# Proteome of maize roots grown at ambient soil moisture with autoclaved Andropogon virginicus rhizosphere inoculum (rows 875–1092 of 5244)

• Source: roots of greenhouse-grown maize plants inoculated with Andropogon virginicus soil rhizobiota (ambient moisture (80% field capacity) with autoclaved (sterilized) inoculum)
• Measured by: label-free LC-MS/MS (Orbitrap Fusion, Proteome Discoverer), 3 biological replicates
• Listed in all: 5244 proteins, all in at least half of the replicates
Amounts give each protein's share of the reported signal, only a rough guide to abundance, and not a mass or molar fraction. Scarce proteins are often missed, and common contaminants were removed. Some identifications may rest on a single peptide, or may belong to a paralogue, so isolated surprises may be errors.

875. A0A3L6EAA8 – submitted name: Endoplasmin | 0.018%
876. B6TPE4 – Glutamate-1-semialdehyde 2,1-aminomutase | 0.018%
877. ZEAMMB73_Zm00001d017704 – submitted name: Target of Myb protein 1 | 0.018%
878. B6TEW0 – submitted name: Lipid binding protein | 0.018%
879. LOC100276764 – submitted name: Protein RETICULATA-RELATED 3 chloroplastic | 0.018%
880. Zm00014a_007490 – Acetyltransferase component of pyruvate dehydrogenase complex | 0.018%
881. ZEAMMB73_Zm00001d041582 – submitted name: Zinc knuckle (CCHC-type) family protein | 0.018%
882. A0A3L6GCB6 – submitted name: 60S ribosomal protein L14-1 | 0.018%
883. LOC100192654 – submitted name: Selenium-binding protein 3 | 0.018%
884. B4FFJ9 – RRM domain-containing protein | 0.018%
885. R40C1_1 – submitted name: Ricin B-like lectin R40C1 | 0.018%
886. ZEAMMB73_Zm00001d027652 – submitted name: Aquaporin TIP1-1 | 0.018%
887. LOC100280585 – submitted name: Guanine nucleotide-binding protein beta subunit-like protein | 0.018%
888. ZEAMMB73_Zm00001d012677 – Glycerophosphodiester phosphodiesterase | 0.018%
889. CML1_0 – submitted name: Calmodulin-like protein 1 | 0.018%
890. ZEAMMB73_Zm00001d042370 – AP-4 complex subunit epsilon | 0.018%
891. A0A3L6FPC1 – submitted name: Class II heat shock protein | 0.018%
892. LOC105667212 – Nascent polypeptide-associated complex subunit beta | 0.018%
893. A0A3L6EDH1 – submitted name: Arogenate dehydrogenase 2, chloroplastic | 0.018%
894. XI-F_2 – submitted name: Myosin-12 | 0.018%
895. ZEAMMB73_Zm00001d046742 – Ribose-phosphate diphosphokinase | 0.018%
896. LOC100274470 – Phosphopyruvate hydratase | 0.018%
897. At5g45920_2 – submitted name: GDSL esterase/lipase | 0.018%
898. zlp – submitted name: Zeamatin-like protein | 0.018%
899. A0A3L6F366 – Glycerophosphodiester phosphodiesterase | 0.018%
900. A0A3L6F5V3 – submitted name: Macrophage migration inhibitory factor | 0.018%
901. LOC103629948 – submitted name: Putative LIM-type zinc finger domain family protein | 0.018%
902. Os04g0679100_0 – Clathrin light chain | 0.018%
903. B6T8R5 – submitted name: 60S ribosomal protein L34 | 0.018%
904. LOC103650928 – submitted name: Extradiol ring-cleavage dioxygenase | 0.018%
905. A0A3L6FK81 – submitted name: Putative glutathione S-transferase GSTU6 | 0.018%
906. Smt2-1_1 – Methyltransferase | 0.018%
907. ZEAMMB73_Zm00001d017401 – submitted name: Hsp70-Hsp90 organizing protein 3 | 0.018%
908. impdh_0 – Inosine-5'-monophosphate dehydrogenase | 0.018%
909. Zm00014a_027366 – Uncharacterized protein | 0.018%
910. B3GQB5 – Phosphotransferase | 0.018%
911. LOC100273295 – submitted name: Plasma membrane-associated cation-binding protein 1 | 0.018%
912. LOC100283382 – Peroxidase | 0.018%
913. RPS2D_0 – submitted name: 40S ribosomal protein S2-4 | 0.018%
914. LOC100278648 – submitted name: Nodulin-related protein 1 | 0.018%
915. LOC100216869 – submitted name: 40S ribosomal protein S15 | 0.018%
916. ZEAMMB73_Zm00001d002889 – Inorganic diphosphatase | 0.018%
917. ZEAMMB73_Zm00001d020004 – submitted name: Phosphoenolpyruvate/phosphate translocator 1, chloroplastic | 0.018%
918. TSJT1_3 – submitted name: Stem-specific protein TSJT1 | 0.018%
919. LOC100282090 – GST N-terminal domain-containing protein | 0.018%
920. LOC103633484 – submitted name: DExH-box ATP-dependent RNA helicase DExH12 | 0.018%
921. B6TA88 – submitted name: 26S proteasome non-ATPase regulatory subunit 13 | 0.018%
922. ZEAMMB73_Zm00001d002275 – submitted name: ABC transporter C family member 2 | 0.018%
923. B6ST71 – submitted name: DNA-binding protein | 0.018%
924. LOC100283637 – submitted name: 26S proteasome non-ATPase regulatory subunit 4 | 0.017%
925. ZEAMMB73_Zm00001d021615 – submitted name: Cathepsin B-like cysteine proteinase 3 | 0.017%
926. vdac1b – submitted name: Voltage-dependent anion channel protein 1b | 0.017%
927. A0A3L6DMD7 – Germin-like protein | 0.017%
928. ZEAMMB73_Zm00001d007229 – Phosphoinositide phospholipase C | 0.017%
929. LOC100284676 – submitted name: ACT domain-containing protein ACR12 | 0.017%
930. LOC100280580 – submitted name: Membrane steroid-binding protein 1 | 0.017%
931. ZEAMMB73_Zm00001d038535 – submitted name: 60S ribosomal protein L30-2 | 0.017%
932. LPD1_1 – submitted name: Dihydrolipoyl dehydrogenase 1, chloroplastic | 0.017%
933. CLPB2_1 – submitted name: Chaperone protein ClpB2, chloroplastic | 0.017%
934. B6TES1 – submitted name: Blue copper protein | 0.017%
935. ZEAMMB73_Zm00001d035948 – submitted name: ATOZI1 | 0.017%
936. B6U3Y1 – submitted name: Versicolorin reductase | 0.017%
937. PIP1-2_0 – submitted name: Aquaporin PIP1-2 | 0.017%
938. B4FNV6 – 40S ribosomal protein S24 | 0.017%
939. ZEAMMB73_Zm00001d018147 – Phenylalanine--tRNA ligase | 0.017%
940. ZEAMMB73_Zm00001d013282 – 40S ribosomal protein S27 | 0.017%
941. LOC100285201 – submitted name: Transaminase/ transferase, transferring nitrogenous groups | 0.017%
942. LOC103654835 – submitted name: Ubiquitin family protein | 0.017%
943. B6TYP7 – submitted name: 60S ribosomal protein L5-1 | 0.017%
944. B6U1Q8 – submitted name: Hydrolase | 0.017%
945. ZEAMMB73_Zm00001d002936 – submitted name: Transportin-1 | 0.017%
946. LOC100278693 – Uncharacterized protein | 0.017%
947. LOC100282470 – submitted name: 26S proteasome non-ATPase regulatory subunit 8 | 0.017%
948. LOC100282330 – submitted name: 60S ribosomal protein L7-1 | 0.017%
949. B6TTY1 – Germin-like protein | 0.017%
950. Zm00014a_040976 – submitted name: Villin-3 | 0.017%
951. Zm00014a_009948 – Low-temperature-induced 65 kDa protein | 0.017%
952. LOC100285053 – submitted name: Phenazine biosynthesis PhzC/PhzF protein | 0.017%
953. ZEAMMB73_Zm00001d048979 – UDP-glucose-fructose-phosphate glucosyltransferase | 0.017%
954. LOC100277708 – submitted name: Cytochrome c oxidase subunit 5b-2 mitochondrial | 0.017%
955. Zm00014a_035416 – Phospholipase D | 0.017%
956. A0A317Y470 – submitted name: 14-3-3-like protein GF14-C | 0.016%
957. ZEAMMB73_Zm00001d004009 – submitted name: 60S ribosomal protein L37a-2 | 0.016%
958. ZEAMMB73_Zm00001d051885 – submitted name: ATG8-interacting protein 1 | 0.016%
959. ZEAMMB73_Zm00001d025010 – submitted name: Protein transport protein Sec24-like | 0.016%
960. TOM20_3 – submitted name: Putative mitochondrial import receptor subunit TOM20 | 0.016%
961. LOC103628960 – Peroxidase | 0.016%
962. LOC100279814 – submitted name: KH domain-containing protein | 0.016%
963. A0A317YIZ2 – submitted name: Acetylserotonin O-methyltransferase 1 | 0.016%
964. B6TPP7 – Threonine synthase | 0.016%
965. B6TT83 – submitted name: SRC2 | 0.016%
966. RPL4A_3 – submitted name: 60S ribosomal protein L4-1 | 0.016%
967. ZEAMMB73_Zm00001d051600 – submitted name: Protein CROWDED NUCLEI 1 | 0.016%
968. LOC100280334 – H(+)-exporting diphosphatase | 0.016%
969. DEGP7 – submitted name: Protease Do-like 7 | 0.016%
970. JI60_1 – rRNA N-glycosidase | 0.016%
971. VATA_1 – V-ATPase 69 kDa subunit | 0.016%
972. B8A0D9 – Methyltransferase | 0.016%
973. LAMP1_1 – submitted name: Putative glutamate carboxypeptidase LAMP1 | 0.016%
974. DJ1B_1 – submitted name: Protein DJ-1 B | 0.016%
975. LOC100194050 – submitted name: Phosphoenolpyruvate carboxylase family protein | 0.016%
976. SCPL50_3 – submitted name: Serine carboxypeptidase-like 50 | 0.016%
977. LOC100284319 – submitted name: Abscisic acid receptor PYR1 | 0.016%
978. LOC100192770 – submitted name: USP family protein | 0.016%
979. ZEAMMB73_Zm00001d045199 – submitted name: Pre-mRNA-processing-splicing factor 8A | 0.016%
980. B4FRK0 – Usp domain-containing protein | 0.016%
981. MtrDRAFT_AC149210g1v1_1 – Histone H2A | 0.016%
982. B6SZK9 – Coatomer subunit epsilon | 0.016%
983. LOC100282835 – submitted name: Protein SRG1 | 0.016%
984. LOC103633315 – submitted name: Insulin-degrading enzyme-like 1 peroxisomal | 0.016%
985. ZEAMMB73_Zm00001d044271 – Protein ROOT HAIR DEFECTIVE 3 homolog | 0.016%
986. ZEAMMB73_Zm00001d041105 – HECT-type E3 ubiquitin transferase | 0.016%
987. RLK902_0 – submitted name: Putative inactive receptor kinase RLK902 | 0.016%
988. B6SZA5 – submitted name: 3-isopropylmalate dehydratase small subunit 2 | 0.016%
989. MTBC – Probable bifunctional methylthioribulose-1-phosphate dehydratase/enolase-phosphatase E1 | 0.016%
990. ZEAMMB73_Zm00001d031267 – submitted name: Aldolase-type TIM barrel family protein | 0.016%
991. LOC100280815 – submitted name: Glutathione S-transferase GSTU6 | 0.016%
992. LOC100272738 – Seryl-tRNA synthetase | 0.016%
993. Zm00014a_006692 – 40S ribosomal protein S7 | 0.016%
994. ZEAMMB73_Zm00001d003118 – submitted name: 40S ribosomal protein S11-1 | 0.016%
995. HINT – submitted name: 14 kDa zinc-binding protein | 0.016%
996. LOC100281517 – GH10 domain-containing protein | 0.016%
997. LOC100282004 – Complex I-B22 | 0.016%
998. ZEAMMB73_Zm00001d038021 – submitted name: ARM repeat superfamily protein | 0.016%
999. MNB1B – DNA-binding protein MNB1B | 0.016%
1000. A0A3L6EDW3 – Eukaryotic translation initiation factor 3 subunit F | 0.016%
1001. RPS9C_1 – 30S ribosomal protein S4, chloroplastic | 0.016%
1002. SAR1A_2 – submitted name: GTP-binding protein SAR1A | 0.016%
1003. ZEAMMB73_Zm00001d010530 – Cysteinyl-tRNA synthetase | 0.016%
1004. DAHPS2_7 – Phospho-2-dehydro-3-deoxyheptonate aldolase | 0.015%
1005. Os03g0134300 – ATP phosphoribosyltransferase | 0.015%
1006. A0A3L6G1B7 – submitted name: ATP synthase subunit delta', mitochondrial | 0.015%
1007. At1g74260_0 – Formylglycinamide ribonucleotide amidotransferase | 0.015%
1008. LOC100280512 – Phenylalanyl-tRNA synthetase beta subunit | 0.015%
1009. ZEAMMB73_Zm00001d023749 – submitted name: Prolyl endopeptidase | 0.015%
1010. LOC103639924 – submitted name: Heat shock protein 70 | 0.015%
1011. RPP3A – Large ribosomal subunit protein P3 | 0.015%
1012. At4g34480_1 – submitted name: Glucan endo-1,3-beta-glucosidase 7 | 0.015%
1013. SAP130B – submitted name: Spliceosome-associated protein 130 B | 0.015%
1014. Os07g0507000 – Protein-serine/threonine phosphatase | 0.015%
1015. Zm00014a_042434 – submitted name: Brefeldin A-inhibited guanine nucleotide-exchange protein 5 | 0.015%
1016. Zm00014a_002599 – submitted name: Transmembrane protein 214-B | 0.015%
1017. mpi – submitted name: Protease inhibitor | 0.015%
1018. purB_1 – Adenylosuccinate lyase | 0.015%
1019. B4F8W6 – UTP--glucose-1-phosphate uridylyltransferase | 0.015%
1020. LOC100279511 – Chorismate mutase | 0.015%
1021. ZEAMMB73_Zm00001d031560 – submitted name: 60S ribosomal protein L32 | 0.015%
1022. A0A0H4PB35 – Glycosyltransferase | 0.015%
1023. LOC100274607 – Beta-galactosidase | 0.015%
1024. ZEAMMB73_Zm00001d037818 – AIR carboxylase | 0.015%
1025. ZEAMMB73_Zm00001d033817 – submitted name: ILITYHIA | 0.015%
1026. LOC100273610 – Eukaryotic translation initiation factor 3 subunit D | 0.015%
1027. B6SHB1 – Uncharacterized protein | 0.015%
1028. ZEAMMB73_Zm00001d026476 – 6,7-dimethyl-8-ribityllumazine synthase | 0.015%
1029. SAPK7_1 – submitted name: Serine/threonine-protein kinase SAPK7 | 0.015%
1030. LOC100279900 – submitted name: Dynamin-related protein 3A | 0.015%
1031. ZEAMMB73_Zm00001d036161 – Coatomer subunit beta' | 0.015%
1032. LON2 – Lon protease homolog, mitochondrial | 0.015%
1033. LOC100216585 – 1,2-dihydroxy-3-keto-5-methylthiopentene dioxygenase | 0.015%
1034. LOC100272553 – submitted name: UDP-glucuronic acid decarboxylase 4 | 0.015%
1035. LOC100282373 – Aspartate carbamoyltransferase | 0.015%
1036. LOC100281207 – Transmembrane 9 superfamily member | 0.015%
1037. LOC113687172 – Diadenosine tetraphosphate synthetase | 0.015%
1038. LOC100193936 – Ubiquitinyl hydrolase 1 | 0.015%
1039. LOC100284265 – Eukaryotic translation initiation factor 3 subunit E | 0.015%
1040. LOC100194348 – submitted name: Aldo-keto reductase family 4 member C9 | 0.015%
1041. LOC100282772 – submitted name: 40S ribosomal protein S3 | 0.015%
1042. ZEAMMB73_Zm00001d031640 – 60S ribosomal protein L7a | 0.015%
1043. ZEAMMB73_Zm00001d048511 – AP-2 complex subunit alpha | 0.015%
1044. STM1 – submitted name: Stomatin-like protein | 0.015%
1045. LOC100272721 – submitted name: Arginase 1 mitochondrial | 0.015%
1046. B6SIM9 – submitted name: 60S ribosomal protein L17 | 0.015%
1047. B6TV58 – submitted name: Heterogeneous nuclear ribonucleoprotein A3-like protein 2 | 0.015%
1048. B6SVE6 – NADH:ubiquinone reductase (non-electrogenic) | 0.014%
1049. ZEAMMB73_Zm00001d038616 – submitted name: ER6 protein | 0.014%
1050. ZEAMMB73_Zm00001d014983 – Carboxypeptidase | 0.014%
1051. LOC100282096 – submitted name: Eukaryotic translation initiation factor 2 beta subunit | 0.014%
1052. LOC100282053 – S-formylglutathione hydrolase | 0.014%
1053. LOC100382162 – Abhydrolase_3 domain-containing protein | 0.014%
1054. ZEAMMB73_Zm00001d033368 – submitted name: Transducin/WD40 repeat-like superfamily protein | 0.014%
1055. LOC100273215 – submitted name: Metal-dependent protein hydrolase | 0.014%
1056. LOC100501537 – Imidazole glycerol phosphate synthase hisHF | 0.014%
1057. LOC100282429 – submitted name: Putative voltage-gated potassium channel subunit beta | 0.014%
1058. ZEAMMB73_Zm00001d013086 – submitted name: 40S ribosomal protein S18 | 0.014%
1059. LOC100272953 – Iso_dh domain-containing protein | 0.014%
1060. Zm00014a_044712 – Ribonuclease | 0.014%
1061. B6T7J7 – Serine hydroxymethyltransferase | 0.014%
1062. LOC103634649 – submitted name: Gamma carbonic anhydrase 1 mitochondrial | 0.014%
1063. ZEAMMB73_Zm00001d024291 – submitted name: Putative leucine-rich repeat receptor-like protein kinase family protein | 0.014%
1064. LOC100384763 – submitted name: Carbohydrate-binding-like fold | 0.014%
1065. Os09g0247700 – submitted name: Auxin transport protein BIG | 0.014%
1066. B6T339 – submitted name: 17.5 kDa class II heat shock protein | 0.014%
1067. ZEAMMB73_Zm00001d051650 – submitted name: Sucrose cleavage protein-like protein | 0.014%
1068. A0A3L6DV06 – submitted name: 60S ribosomal protein L18-3 | 0.014%
1069. epsp-s – 3-phosphoshikimate 1-carboxyvinyltransferase | 0.014%
1070. chiB – Chitinase | 0.014%
1071. HSP23.2_1 – submitted name: Heat shock protein | 0.014%
1072. ZEAMMB73_Zm00001d041138 – submitted name: Exocyst complex component SEC10 | 0.014%
1073. GSVIVT00034021001_3 – 40S ribosomal protein SA | 0.014%
1074. SUMO1a – Small ubiquitin-related modifier | 0.014%
1075. LOC100283390 – submitted name: Grx_S17-glutaredoxin subgroup II | 0.014%
1076. HXK6_1 – Phosphotransferase | 0.014%
1077. ZEAMMB73_Zm00001d016971 – submitted name: NAD(P)-binding Rossmann-fold superfamily protein | 0.014%
1078. LOC100285211 – submitted name: Putative UDP-arabinopyranose mutase 5 | 0.014%
1079. LOC100191657 – Isocitrate dehydrogenase | 0.014%
1080. Zm00014a_008388 – submitted name: Putative aldo-keto reductase 2 | 0.014%
1081. EHD1_0 – submitted name: EH domain-containing protein 1 | 0.014%
1082. B6THT0 – Glutaredoxin-dependent peroxiredoxin | 0.014%
1083. LOC100283279 – Reticulon-like protein | 0.014%
1084. LOC100217040 – submitted name: Isovaleryl-CoA dehydrogenase mitochondrial | 0.014%
1085. ZEAMMB73_Zm00001d028261 – submitted name: Protein VAC14-like protein | 0.014%
1086. LOC100283183 – Ribokinase | 0.014%
1087. B6U8P6 – submitted name: ABA-responsive protein | 0.014%
1088. ZEAMMB73_Zm00001d037538 – Arginyl-tRNA synthetase | 0.014%
1089. CBR1_2 – NADH-cytochrome b5 reductase | 0.014%
1090. ZEAMMB73_Zm00001d010251 – Guanosine nucleotide diphosphate dissociation inhibitor | 0.014%
1091. LOC100383086 – Ubiquitin carboxyl-terminal hydrolase | 0.014%
1092. A0A317Y3C5 – submitted name: Acylpyruvase FAHD1, mitochondrial | 0.014%